# Metabolites detected in human biliary tract cancer cell lines

Untreated cholangiocarcinoma and other biliary tract cancer cell lines from the Cancer Cell Line Encyclopedia were profiled by LC-MS. Polar metabolites and lipids were each measured with a dedicated chromatography method.

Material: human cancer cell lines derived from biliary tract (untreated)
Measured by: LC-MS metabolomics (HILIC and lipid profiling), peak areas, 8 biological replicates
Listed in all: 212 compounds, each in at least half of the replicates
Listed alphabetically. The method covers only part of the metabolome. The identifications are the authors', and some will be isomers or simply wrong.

1-Methylnicotinamide
2'-Deoxyadenosine
2'-Deoxycytidine
2-Aminoadipic acid
2-Hydroxybutyric acid
2-Hydroxyglutaric acid
2-Oxoglutaric acid
3-Methyladipic acid or Pimelic acid
3-Phosphoglyceric acid
4-Pyridoxic acid
5-Hydroxyindoleacetic acid
6-Phosphogluconic acid
Acetylcholine
Acetylglycine
Aconitic acid
Adenine
Adenosine
Adipic acid
Alanine
Allantoin
AMP
Anserine
Anthranilic acid
Arginine
Asparagine
Aspartic acid
beta-Alanine
Betaine
Butyrylcarnitine or Isobutyrylcarnitine
cAMP
CAR 12:0
CAR 14:0
CAR 16:0
CAR 18:0
CAR 18:1
CAR 20:4
CAR 2:0
CAR 3:0
CAR 3:0;DC
CAR 6:0
Carnitine
Carnosine
CE 14:0
CE 16:0
CE 16:1
CE 18:0
CE 18:1
CE 18:2
CE 18:3
CE 20:3
CE 20:4
CE 20:5
CE 22:6
Choline
Citric acid
Citrulline
CMP
Creatine
Creatinine
Cystathionine
dCMP
DG 34:1
DG 34:2
DG 36:1
DG 36:2
Dihydroxyacetone phosphate or Glyceraldehyde 3-phosphate
Dimethylglycine
Erythrose 4-phosphate
Fumaric acid or Maleic acid or 2-Oxoisovaleric acid
GABA
Gamma-butyrobetaine
Glucuronic acid
Glutamic acid
Glutamine
Glutathione
Glutathione disulfide
Glycerol 3-phosphate
Glycerophosphocholine
Glycine
GMP
Guanosine
Heptanoylcarnitine
Hexose
Hexose phosphate
Histidine
Homocysteine
Hydroxyproline
Hypoxanthine
Inosine
Inositol
Isocitric acid
Isoleucine
Kynurenic acid
Kynurenine
Lactic acid
Leucine
LPC 14:0
LPC 16:0
LPC 16:1
LPC 18:0
LPC 18:1
LPC 18:2
LPC 20:3
LPC 20:4
LPC 22:6
LPE 16:0
LPE 18:0
LPE 18:1
LPE 20:4
LPE 22:6
Lysine
Malic acid
Malondialdehyde
Methionine
Methionine sulfoxide
N-Carbamoyl-beta-alanine
NAD+
NADP+
Nicotinamide
NMMA
Ornithine
Oxalic acid
Pantothenic acid
PC 32:0
PC 32:1
PC 32:2
PC 34:1
PC 34:2
PC 34:3
PC 34:4
PC 36:1
PC 36:2
PC 36:3
PC 36:4
PC 38:2
PC 38:4
PC 38:5
PC 38:6
PC 40:6
Phenylalanine
Phosphocreatine
Phosphoenolpyruvic acid
Proline
Putrescine
Pyroglutamic acid
Ribose 5-phosphate or Ribulose 5-phosphate
S-Adenosylhomocysteine
Sarcosine
Serine
Serotonin
SM 34:1;O2
SM 34:2;O2
SM 40:1;O2
SM with a 14:0 acyl chain
SM with a 18:0 acyl chain
SM with a 18:1 acyl chain
SM with a 18:2 acyl chain
SM with a 22:1 acyl chain
SM with a 24:0 acyl chain
SM with a 24:1 acyl chain
Sorbitol
Succinic acid or Methylmalonic acid
Symmetric dimethylarginine or Asymmetric dimethylarginine
Taurine
TG 46:0
TG 46:1
TG 46:2
TG 48:0
TG 48:1
TG 48:2
TG 48:3
TG 50:0
TG 50:1
TG 50:2
TG 50:3
TG 52:1
TG 52:2
TG 52:3
TG 52:4
TG 52:5
TG 54:1
TG 54:2
TG 54:3
TG 54:4
TG 54:5
TG 54:6
TG 54:7
TG 56:2
TG 56:3
TG 56:4
TG 56:5
TG 56:6
TG 56:7
TG 56:8
TG 58:6
TG 58:7
TG 58:8
Thiamine
Threonine
Thymidine
Thymine
Tryptophan
Tyrosine
UDP-galactose or UDP-glucose
UMP
Uracil
Uric acid
Uridine
Valerylcarnitine or Isovalerylcarnitine or 2-Methylbutyroylcarnitine
Valine
Xanthine
Xanthosine

Detected species cover central carbon metabolism, amino acids, purines and pyrimidines, carnitines and a broad range of glycerolipids and sphingolipids. Isobaric compounds such as succinic and methylmalonic acid are not distinguished. This is a presence list, not an abundance ranking.